## Gtf2h4 General transcription factor IIH subunit 4 in Rattus norvegicus

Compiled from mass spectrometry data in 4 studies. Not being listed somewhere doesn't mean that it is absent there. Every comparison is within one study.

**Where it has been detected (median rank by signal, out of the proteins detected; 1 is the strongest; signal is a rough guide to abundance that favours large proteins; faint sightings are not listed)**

R28 cells; #2300 of 4200 (1 study)
heart primordium; #3400 of 7200 (1 study)
primitive heart tube; #4200 of 7100 (1 study)
INS-1E cells; #6700 of 10000 (1 study)

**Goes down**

NHE6 knockout vs wild type, in hippocampus of 8.5-month-old male rats: 1.5x (n=7)

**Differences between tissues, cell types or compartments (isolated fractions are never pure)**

membrane fraction vs total lysate, in Rattus norvegicus INS-1E cells: 1.8x higher (n=3)
nucleus vs total lysate, in Rattus norvegicus INS-1E cells: 3.5x higher (n=3)